Trypanosoma cruzi Uncharacterized protein (Tc00.1047053427789.20)

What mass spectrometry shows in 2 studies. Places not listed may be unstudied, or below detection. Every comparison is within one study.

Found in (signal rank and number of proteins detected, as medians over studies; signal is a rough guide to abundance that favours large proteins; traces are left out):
- epimastigotes: #1200 of 7500 (1 study)
- trypomastigotes: #940 of 3400 (1 study)
- cultured cells: #1300 of 1900 (1 study)